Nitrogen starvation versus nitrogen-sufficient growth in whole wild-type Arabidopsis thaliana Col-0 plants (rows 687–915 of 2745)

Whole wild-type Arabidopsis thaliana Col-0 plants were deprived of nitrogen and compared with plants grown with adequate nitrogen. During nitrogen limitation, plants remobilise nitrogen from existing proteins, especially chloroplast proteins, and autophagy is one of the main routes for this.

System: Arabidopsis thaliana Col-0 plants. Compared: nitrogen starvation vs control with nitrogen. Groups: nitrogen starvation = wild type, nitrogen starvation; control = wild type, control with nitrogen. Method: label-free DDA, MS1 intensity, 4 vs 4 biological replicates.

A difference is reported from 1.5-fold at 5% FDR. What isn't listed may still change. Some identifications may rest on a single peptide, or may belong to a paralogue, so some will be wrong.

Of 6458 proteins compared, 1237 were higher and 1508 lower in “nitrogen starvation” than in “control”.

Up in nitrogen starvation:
* Gibberellin-regulated protein 7 (GASA7) — 3.1×, 4/4 agree, q=0.0001
* Glutathione S-transferase F12 (GSTF12) — 3.1×, 4/4 agree, q=0.003
* Probable choline kinase 1 (CK1) — 3.1×, 4/4 agree, q=3e-05
* 2-(3-amino-3-carboxypropyl)histidine synthase subunit 2 (At3g59630) — 3.1×, 4/4 agree, q=9e-05
* UDP-glycosyltransferase 72E1 (UGT72E1) — 3.1×, 4/4 agree, q=6e-05
* Tubulin beta-1 chain (TUBB1) — 3.1×, 4/4 agree, q=2e-06
* Caffeoyl-CoA O-methyltransferase 1 (CCOAOMT1) — 3.1×, 4/4 agree, q=2e-06
* Transcription factor TCP8 (TCP8) — 3.1×, 4/4 agree, q=0.001
* UDP-glucosyl transferase 73B2 (UGT73B2) — 3×, 4/4 agree, q=2e-06
* MD-2-related lipid-recognition domain-containing protein (At5g23830) — 3×, 4/4 agree, q=1e-05
* Thiohydroximate-O-sulfate sulfur/sulfate-lyase (nitrile-forming) NSP5 (NSP5) — 3×, 4/4 agree, q=5e-07
* Phospholipase D gamma 1 (PLDGAMMA1) — 3×, 4/4 agree, q=0.0004
* Jacalin-related lectin 32 (JAL32) — 3×, 4/4 agree, q=0.0002
* 26S proteasome non-ATPase regulatory subunit 12 homolog B (RPN5B) — 3×, 4/4 agree, q=0.008
* NADH dehydrogenase [ubiquinone] 1 alpha subcomplex assembly factor 3 (At2g44525) — 3×, 4/4 agree, q=0.002
* Protein AIG2 A (AIG2A) — 3×, 4/4 agree, q=2e-05
* Glycolate oxidase 3 (GLO5) — 3×, 4/4 agree, q=2e-05
* Glutathione S-transferase U22 (GSTU22) — 3×, 4/4 agree, q=2e-06
* Cytosolic endo-beta-N-acetylglucosaminidase 2 (ENGASE2) — 3×, 4/4 agree, q=0.004
* evolutionarily conserved C-terminal region 8 (At1g79270) — 3×, 4/4 agree, q=0.003
* Protein WALLS ARE THIN 1 (WAT1) — 3×, 4/4 agree, q=0.0004
* Actin-depolymerizing factor 10 (ADF10) — 3×, 4/4 agree, q=6e-05
* Indole-3-acetic acid-amido synthetase GH3.17 (GH3.17) — 3×, 4/4 agree, q=9e-06
* GDP-mannose 4,6 dehydratase 1 (GMD1) — 3×, 4/4 agree, q=3e-05
* Hyperosmolality-gated Ca2+ permeable channel 1.2 (OSCA1.2) — 3×, 4/4 agree, q=0.02
* Soluble inorganic pyrophosphatase 2 (PPA2) — 3×, 4/4 agree, q=3e-06
* Extradiol ring-cleavage dioxygenase (LIGB) — 3×, 4/4 agree, q=3e-06
* Probable carboxylesterase 2 (CXE2) — 3×, 4/4 agree, q=2e-05
* Alanine--glyoxylate aminotransferase 2 homolog 2, mitochondrial (AGT3) — 2.9×, 4/4 agree, q=6e-05
* Probable flavonol synthase 5 (FLS5) — 2.9×, 4/4 agree, q=0.0003
* Pentatricopeptide repeat-containing protein At3g04760, chloroplastic (At3g04760) — 2.9×, 4/4 agree, q=0.04
* HXXXD-type acyl-transferase family protein, BRASSINOSTEROID INACTIVATOR2 (AT5G47950.1) — 2.9×, 4/4 agree, q=2e-06
* SNF1-related protein kinase catalytic subunit alpha KIN11 (KIN11) — 2.9×, 4/4 agree, q=0.0002
* Syntaxin-51 (SYP51) — 2.9×, 4/4 agree, q=0.004
* UDP-glycosyltransferase 72B1 (UGT72B1) — 2.9×, 4/4 agree, q=2e-07
* External alternative NAD(P)H-ubiquinone oxidoreductase B2, mitochondrial (NDB2) — 2.9×, 4/4 agree, q=8e-05
* Disease resistance protein (TIR-NBS-LRR class) family (At5g45210) — 2.9×, 4/4 agree, q=0.003
* Probable carboxylesterase 13 (CXE13) — 2.9×, 4/4 agree, q=0.005
* AT5G24220.1 — 2.9×, 4/4 agree, q=0.002
* Histidine-containing phosphotransfer protein 1 (AHP1) — 2.9×, 4/4 agree, q=0.002
* Alkaline/neutral invertase A, mitochondrial (INVA) — 2.9×, 4/4 agree, q=0.05
* Phospholipid-transporting ATPase 1 (ALA1) — 2.9×, 4/4 agree, q=0.03
* UDP-glucose 4-epimerase 4 (UGE4) — 2.9×, 4/4 agree, q=0.0001
* Probable NAD(P)H dehydrogenase (quinone) FQR1-like 3 (At5g58800) — 2.9×, 4/4 agree, q=0.004
* Agmatine coumaroyltransferase (ACT) — 2.9×, 4/4 agree, q=0.0005
* Early nodulin-like protein 19 (ENODL19) — 2.9×, 4/4 agree, q=8e-05
* Flavin-containing monooxygenase FMO GS-OX5 (FMOGS-OX5) — 2.9×, 4/4 agree, q=0.004
* Cellulose synthase A catalytic subunit 1 [UDP-forming] (CESA1) — 2.9×, 4/4 agree, q=0.02
* Glutathione S-transferase U7 (GSTU7) — 2.9×, 4/4 agree, q=1e-05
* BRASSINOSTEROID INSENSITIVE 1-associated receptor kinase 1 (BAK1) — 2.9×, 4/4 agree, q=0.003
* Peptide methionine sulfoxide reductase A2 (MRSA2) — 2.9×, 4/4 agree, q=4e-06
* Probable carboxylesterase 1 (CXE1) — 2.8×, 4/4 agree, q=0.009
* UDP-glycosyltransferase 73B5 (UGT73B5) — 2.8×, 4/4 agree, q=2e-05
* Large ribosomal subunit protein uL13w (RPL13AD) — 2.8×, 4/4 agree, q=5e-05
* Putative glycerol-3-phosphate transporter 1 (At3g47420) — 2.8×, 2/2 agree, q=0.03
* Alpha,alpha-trehalose-phosphate synthase [UDP-forming] 5 (TPS5) — 2.8×, 4/4 agree, q=2e-05
* UDP-glycosyltransferase 75B2 (UGT75B2) — 2.8×, 4/4 agree, q=0.0006
* 2-alkenal reductase [NAD(P)(+)] (At5g17000) — 2.8×, 4/4 agree, q=9e-07
* IAA-amino acid hydrolase ILR1-like 1 (ILL1) — 2.8×, 4/4 agree, q=4e-05
* Indole-3-acetaldehyde oxidase (AAO1) — 2.8×, 4/4 agree, q=2e-06
* ATP binding protein (At4g08640) — 2.8×, 4/4 agree, q=0.02
* CONSERVED ONLY IN THE GREEN LINEAGE20B (AT3G24506.1) — 2.8×, 4/4 agree, q=0.007
* Pirin-like protein 2 (PRN2) — 2.8×, 4/4 agree, q=0.002
* Terpenoid synthase 9 (TPS09) — 2.8×, 4/4 agree, q=0.0006
* Protein SWOLLEN 1 (SWO1) — 2.8×, 4/4 agree, q=0.02
* PLASMODESMATA CALLOSE-BINDING PROTEIN 2 (PDCB2) — 2.8×, 4/4 agree, q=0.003
* Polygalacturonase Clade F 8 (At3g57790) — 2.8×, 4/4 agree, q=7e-05
* Endonuclease 5 (ENDO5) — 2.8×, 4/4 agree, q=0.0006
* NDR1/HIN1-like protein 3 (NHL3) — 2.8×, 4/4 agree, q=0.001
* glucan endo-1,3-beta-D-glucosidase (At3g04010) — 2.8×, 4/4 agree, q=0.0005
* UDP-glycosyltransferase 71C5 (UGT71C5) — 2.8×, 4/4 agree, q=8e-07
* BAHD acyltransferase BIA1 (BIA1) — 2.7×, 4/4 agree, q=3e-05
* IAA-amino acid hydrolase ILR1-like 2 (ILL2) — 2.7×, 4/4 agree, q=6e-06
* AT4G16060.1 — 2.7×, 4/4 agree, q=0.0007
* At4g01897 (At4g01897) — 2.7×, 4/4 agree, q=8e-06
* Probable cysteine protease RD21B (RD21B) — 2.7×, 4/4 agree, q=2e-06
* Non-specific lipid-transfer protein 10 (LTP10) — 2.7×, 4/4 agree, q=0.0007
* Peptidyl-prolyl cis-trans isomerase PASTICCINO1 (PAS1) — 2.7×, 4/4 agree, q=9e-05
* (thale cress) hypothetical protein (At4g24130) — 2.7×, 4/4 agree, q=7e-05
* Jacalin-related lectin 34 (JAL34) — 2.7×, 4/4 agree, q=0.0004
* IAA-amino acid hydrolase ILR1 (ILR1) — 2.7×, 4/4 agree, q=3e-06
* Arabidopsis receptor-like cytoplasmic kinase AtRLCK VI_A3 (AT5G65530.1) — 2.7×, 4/4 agree, q=0.008
* Terpenoid synthase 25 (TPS25) — 2.7×, 4/4 agree, q=2e-05
* Uncharacterized protein At1g08160 (At1g08160) — 2.7×, 4/4 agree, q=0.04
* Mechanosensitive ion channel protein 9 (MSL9) — 2.7×, 4/4 agree, q=0.04
* Oligopeptide transporter 4 (OPT4) — 2.7×, 4/4 agree, q=3e-06
* Heavy metal-associated isoprenylated plant protein 25 (HIPP25) — 2.7×, 4/4 agree, q=0.0008
* Probable inactive receptor kinase At5g16590 (At5g16590) — 2.7×, 4/4 agree, q=4e-05
* DEFECTIVE EMBRYO AND MERISTEMS 2 (At3g19240) — 2.7×, 4/4 agree, q=0.0002
* Thioredoxin superfamily protein (At4g12170) — 2.7×, 4/4 agree, q=0.005
* Ureidoglycolate hydrolase (UAH) — 2.7×, 4/4 agree, q=2e-06
* Serine carboxypeptidase-like 4 (SCPL4) — 2.7×, 4/4 agree, q=0.008
* Uncharacterized protein At1g15400 (At1g15400) — 2.7×, 4/4 agree, q=0.0004
* Protein CROWDED NUCLEI 4 (CRWN4) — 2.7×, 4/4 agree, q=0.04
* Probable 3'(2'),5'-bisphosphate nucleotidase 3 (SAL3) — 2.6×, 4/4 agree, q=3e-06
* Thiamine pyrophosphokinase 1 (TPK1) — 2.6×, 4/4 agree, q=2e-06
* 2-oxoadipate dioxygenase/decarboxylase (At1g27030) — 2.6×, 4/4 agree, q=6e-07
* Gamma carbonic anhydrase-like 2, mitochondrial (GAMMACAL2) — 2.6×, 4/4 agree, q=0.01
* Fasciclin-like arabinogalactan protein 2 (FLA2) — 2.6×, 4/4 agree, q=5e-06
* Pentatricopeptide repeat-containing protein At2g39620 (PCMP-E33) — 2.6×, 4/4 agree, q=0.0007
* Peroxidase 54 (PER54) — 2.6×, 4/4 agree, q=0.0004
* Transcription factor bHLH78 (BHLH78) — 2.6×, 4/4 agree, q=0.0004
* Thiol protease aleurain-like (At3g45310) — 2.6×, 4/4 agree, q=5e-05
* Homoarginine-6-hydroxylase 2-ODD-C23.1 (2ODDC23.1) — 2.6×, 4/4 agree, q=2e-06
* Class V chitinase (ChiC) — 2.6×, 4/4 agree, q=0.0009
* Stress up-regulated Nod 19 protein (At5g61820) — 2.6×, 4/4 agree, q=0.002
* Cathepsin B-like protease 3 (CATHB3) — 2.6×, 4/4 agree, q=1e-06
* Ras-related protein RABG3e (RABG3E) — 2.6×, 4/4 agree, q=0.0004
* UDP-glucose 4-epimerase 5 (UGE5) — 2.6×, 4/4 agree, q=2e-05
* Endochitinase At2g43620 (At2g43620) — 2.6×, 4/4 agree, q=0.02
* Haloacid dehalogenase-like hydrolase domain-containing protein Sgpp (SGPP) — 2.6×, 4/4 agree, q=1e-05
* AT3G07720.1 — 2.6×, 4/4 agree, q=1e-05
* cyclic nucleotidedependent phosphodiesterase 1 (At1g17330) — 2.6×, 4/4 agree, q=0.01
* Brefeldin A-inhibited guanine nucleotide-exchange protein 4 (BIG4) — 2.6×, 4/4 agree, q=0.006

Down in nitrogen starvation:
* Putative ribosomal large subunit pseudouridine synthase SVR1, chloroplastic (SVR1) — 5×, 4/4 agree, q=4e-06
* Phospholipase A I (PLA1) — 5×, 4/4 agree, q=0.0006
* Chloride channel protein CLC-a (CLC-A) — 5×, 4/4 agree, q=0.003
* Large ribosomal subunit protein uL30z (RPL7A) — 4.9×, 4/4 agree, q=6e-05
* Protein COFACTOR ASSEMBLY OF COMPLEX C SUBUNIT B CCB1, chloroplastic (CCB1) — 4.9×, 3/3 agree, q=0.0002
* RanBP2-type domain-containing protein (At1g48570) — 4.9×, 3/3 agree, q=0.0002
* 25S rRNA (cytosine-C(5))-methyltransferase NOP2A (NOP2A) — 4.9×, 4/4 agree, q=0.0003
* Peptidase A1 domain-containing protein (At5g07030) — 4.9×, 4/4 agree, q=7e-05
* Pentatricopeptide repeat-containing protein At1g01970 (At1g01970) — 4.9×, 4/4 agree, q=0.0002
* RING-type E3 ubiquitin transferase (At2g07020) — 4.9×, 4/4 agree, q=0.0001
* Nitrate reductase [NADH] 1 (NIA1) — 4.9×, 4/4 agree, q=3e-06
* Probable fructokinase-4 (At3g59480) — 4.8×, 4/4 agree, q=3e-05
* Polyketide cyclase/dehydrase and lipid transport superfamily protein (At1g02475) — 4.8×, 4/4 agree, q=0.0003
* Chaperone protein dnaJ A6, chloroplastic (DJA6) — 4.8×, 4/4 agree, q=4e-05
* Peroxidase 21 (PER21) — 4.8×, 4/4 agree, q=2e-06
* Alternative NAD(P)H-ubiquinone oxidoreductase C1, chloroplastic/mitochondrial (NDC1) — 4.8×, 4/4 agree, q=0.007
* Uncharacterized protein (At4g03150) — 4.8×, 4/4 agree, q=2e-05
* Preprotein translocase subunit SCY1, chloroplastic (SCY1) — 4.8×, 4/4 agree, q=3e-05
* 3-ketoacyl-CoA synthase 10 (FDH) — 4.8×, 4/4 agree, q=0.0005
* Uncharacterized protein At2g03420 (At2g03420) — 4.7×, 4/4 agree, q=3e-05
* Probable calcium-binding protein CML49 (CML49) — 4.7×, 4/4 agree, q=0.0004
* Proteinaceous RNase P 1, chloroplastic/mitochondrial (PRORP1) — 4.7×, 4/4 agree, q=7e-06
* EP1-like glycoprotein 2 (At1g78830) — 4.7×, 4/4 agree, q=2e-07
* AT5G64420.1 — 4.7×, 4/4 agree, q=2e-05
* Translation initiation factor eIF2B subunit beta (At3g07300) — 4.7×, 4/4 agree, q=0.0005
* Protein OVEREXPRESSOR OF CATIONIC PEROXIDASE 3 (OCP3) — 4.7×, 2/2 agree, q=0.02
* Serine/arginine-rich-splicing factor SR34 (SR34) — 4.7×, 4/4 agree, q=6e-05
* DEAD-box ATP-dependent RNA helicase 22 (RH22) — 4.7×, 4/4 agree, q=2e-06
* Putative chloroplast RNA binding protein (At2g35410) — 4.6×, 4/4 agree, q=2e-05
* La-related protein 1A (LARP1A) — 4.6×, 4/4 agree, q=5e-06
* (thale cress) hypothetical protein (At5g04600) — 4.6×, 4/4 agree, q=3e-05
* Protein CHLORORESPIRATORY REDUCTION 41, chloroplastic (CRR41) — 4.6×, 4/4 agree, q=3e-06
* Ferrochelatase-2, chloroplastic (FC2) — 4.6×, 4/4 agree, q=0.001
* tRNA methyltransferase 2a (At3g21300) — 4.6×, 4/4 agree, q=0.02
* Protein SEED AND ROOT HAIR PROTECTIVE PROTEIN (SRPP) — 4.5×, 2/2 agree, q=0.0006
* Oligouridylate-binding protein 1A (UBP1A) — 4.5×, 3/3 agree, q=0.004
* Protein TEEBE (TEB) — 4.5×, 4/4 agree, q=1e-05
* Ribosomal protein L7Ae/L30e/S12e/Gadd45 family protein (At4g12600) — 4.5×, 4/4 agree, q=4e-05
* Srp40 C-terminal domain-containing protein (At5g57120) — 4.5×, 4/4 agree, q=0.0004
* Berberine bridge enzyme-like 10 (At1g30720) — 4.5×, 4/4 agree, q=4e-05
* Protein METHYLENE BLUE SENSITIVITY 2 (MBS2) — 4.5×, 4/4 agree, q=3e-05
* Protein NUCLEOLAR COMPLEX ASSOCIATED 4 (NOC4) — 4.5×, 4/4 agree, q=0.0001
* AT2G36360 protein (At2g36360) — 4.5×, 4/4 agree, q=3e-07
* Light-harvesting complex-like protein 3 isotype 1, chloroplastic (LIL3.1) — 4.5×, 4/4 agree, q=2e-05
* Tropinone reductase homolog At2g29290 (At2g29290) — 4.5×, 3/3 agree, q=0.001
* AT1G49670.2 — 4.5×, 4/4 agree, q=3e-05
* Photosynthetic NDH subunit of subcomplex B 2, chloroplastic (PNSB2) — 4.5×, 4/4 agree, q=0.001
* Magnesium protoporphyrin IX methyltransferase, chloroplastic (CHLM) — 4.4×, 4/4 agree, q=2e-05
* Enoyl reductase (ER) domain-containing protein (At3g56460) — 4.4×, 4/4 agree, q=1e-06
* AT2G04039.1 — 4.4×, 4/4 agree, q=0.001
* Cyclin-T1-5 (CYCT1-5) — 4.4×, 4/4 agree, q=0.002
* Surfeit locus protein 2 (SURF2) (At5g14440) — 4.4×, 4/4 agree, q=0.0008
* Protein CHLORORESPIRATORY REDUCTION 6, chloroplastic (CRR6) — 4.4×, 4/4 agree, q=6e-05
* GTPase ERA-like, chloroplastic (At5g66470) — 4.4×, 4/4 agree, q=2e-06
* Protein CURVATURE THYLAKOID 1B, chloroplastic (CURT1B) — 4.4×, 4/4 agree, q=0.0002
* At4g33480 (At4g33480) — 4.4×, 3/3 agree, q=0.004
* Protein SIEVE ELEMENT OCCLUSION B (SEOB) — 4.3×, 3/3 agree, q=0.004
* rRNA 2'-O-methyltransferase fibrillarin 1 (FIB1) — 4.3×, 4/4 agree, q=2e-06
* MAR-binding filament-like protein 1 (MFP1) — 4.3×, 4/4 agree, q=0.0009
* Ribulose bisphosphate carboxylase small subunit 1B, chloroplastic (RBCS-1B) — 4.3×, 4/4 agree, q=9e-05
* DExH-box ATP-dependent RNA helicase DExH3 (At1g48650) — 4.3×, 4/4 agree, q=0.0006
* BIIDXI-like protein At5g11420 (At5g11420) — 4.3×, 4/4 agree, q=1e-05
* T12C22.21 protein (At1g44920) — 4.3×, 4/4 agree, q=0.01
* CDGSH iron-sulfur domain-containing protein NEET (NEET) — 4.3×, 4/4 agree, q=1e-05
* Translocase of chloroplast 34, chloroplastic (TOC34) — 4.3×, 4/4 agree, q=0.0007
* Large ribosomal subunit protein bL20c (rpl20) — 4.3×, 4/4 agree, q=9e-06
* DNA-directed RNA polymerase subunit alpha (rpoA) — 4.3×, 4/4 agree, q=8e-07
* Protein STRICTOSIDINE SYNTHASE-LIKE 13 (SSL13) — 4.2×, 3/3 agree, q=0.002
* 6,7-dimethyl-8-ribityllumazine synthase (At3g32930) — 4.2×, 4/4 agree, q=0.0006
* Protein RRP6-like 2 (RRP6L2) — 4.2×, 2/2 agree, q=0.001
* Protein POST-ILLUMINATION CHLOROPHYLL FLUORESCENCE INCREASE, chloroplastic (PIFI) — 4.2×, 4/4 agree, q=0.0005
* High mobility group B protein 1 (HMGB1) — 4.2×, 4/4 agree, q=0.0001
* Protein HIGH CHLOROPHYLL FLUORESCENCE PHENOTYPE 244, chloroplastic (HCF244) — 4.2×, 4/4 agree, q=3e-05
* Transcription termination factor MTERF8, chloroplastic (MTERF8) — 4.2×, 3/3 agree, q=0.004
* Dicarboxylate transporter 1, chloroplastic (DIT1) — 4.2×, 4/4 agree, q=1e-05
* Translation initiation factor IF3-4, chloroplastic (IF3-4) — 4.2×, 3/3 agree, q=0.0005
* Aspartokinase 2, chloroplastic (AK2) — 4.2×, 4/4 agree, q=0.0003
* UBP1-associated protein 2C (UBA2C) — 4.2×, 4/4 agree, q=0.0004
* Outer envelope protein 80, chloroplastic (OEP80) — 4.2×, 4/4 agree, q=0.0002
* pectin methylesterase inhibitor 1 (At4g12390) — 4.2×, 3/3 agree, q=6e-05
* Antitermination NusB domain-containing protein (At4g26370) — 4.2×, 4/4 agree, q=0.001
* Pyridoxal 5'-phosphate synthase subunit PDX1.1 (PDX11) — 4.2×, 4/4 agree, q=1e-05
* PHD finger protein ALFIN-LIKE 7 (AL7) — 4.1×, 4/4 agree, q=0.0004
* Small ribosomal subunit protein uS10c (RPS10) — 4.1×, 4/4 agree, q=2e-06
* Protein TIC110, chloroplastic (TIC110) — 4.1×, 4/4 agree, q=1e-06
* Defective Accumulation of Cytochrome b6/f complex (At3g17930) — 4.1×, 4/4 agree, q=0.0006
* Valine--tRNA ligase, chloroplastic/mitochondrial 2 (EMB2247) — 4.1×, 4/4 agree, q=5e-05
* AT1G60850.1 — 4.1×, 4/4 agree, q=3e-05
* At4g25620 (At4g25620) — 4.1×, 2/2 agree, q=0.01
* Protein LHCP TRANSLOCATION DEFECT (LTD) — 4.1×, 4/4 agree, q=8e-06
* Protein SLOW WALKER 1 (SWA1) — 4.1×, 4/4 agree, q=9e-05
* Translation initiation factor eIF2B subunit alpha (At1g72340) — 4.1×, 4/4 agree, q=1e-05
* Uncharacterized protein At2g34460, chloroplastic (At2g34460) — 4.1×, 4/4 agree, q=0.0004
* Histone deacetylase HDT4 (HDT4) — 4.1×, 4/4 agree, q=5e-06
* Protein LUTEIN DEFICIENT 5, chloroplastic (CYP97A3) — 4.1×, 4/4 agree, q=0.009
* Protein RER1B (RER1B) — 4.1×, 3/3 agree, q=0.0006
* Transducin family protein / WD-40 repeat family protein (At4g04940) — 4.1×, 3/3 agree, q=0.0002
* Protein PHLOEM PROTEIN 2-LIKE A1 (PP2A1) — 4×, 4/4 agree, q=0.002
* Nuclear transport factor 2 (NTF2) family protein (At3g09250) — 4×, 4/4 agree, q=0.0003
* Large ribosomal subunit protein uL23cz/uL23cy (rpl23-A) — 4×, 4/4 agree, q=7e-06
* Expansin-A3 (EXPA3) — 4×, 4/4 agree, q=3e-05
* Protein FLOWERING LOCUS T (FT) — 4×, 3/3 agree, q=0.001
* Probable tRNA N6-adenosine threonylcarbamoyltransferase, mitochondrial (GCP1) — 4×, 4/4 agree, q=0.002
* Ribulose bisphosphate carboxylase/oxygenase activase, chloroplastic (RCA) — 4×, 4/4 agree, q=3e-05
* Protein PIGMENT DEFECTIVE 338, chloroplastic (PDE338) — 4×, 4/4 agree, q=0.0008
* S-adenosyl-L-methionine-dependent methyltransferases superfamily protein (At4g29590) — 4×, 3/3 agree, q=0.004
* Copper ion binding protein (At4g32610) — 4×, 3/3 agree, q=0.01
* Uroporphyrinogen-III synthase, chloroplastic (UROS) — 3.9×, 4/4 agree, q=0.0001
* TFIIE-alpha 1 (At1g03280) — 3.9×, 2/2 agree, q=0.002
* F-box protein At3g03040 (At3g03040) — 3.9×, 4/4 agree, q=0.002
* 4-hydroxy-3-methylbut-2-en-1-yl diphosphate synthase (ferredoxin), chloroplastic (ISPG) — 3.9×, 4/4 agree, q=3e-06
* Tetrapyrrole-binding protein, chloroplastic (GUN4) — 3.9×, 4/4 agree, q=1e-06
* Proline-rich protein 4 (PRP4) — 3.9×, 4/4 agree, q=0.0004
* E3 ubiquitin-protein ligase SIS3 (SIS3) — 3.9×, 4/4 agree, q=0.002
* Photosystem I assembly factor PSA3, chloroplastic (PSA3) — 3.9×, 4/4 agree, q=0.0001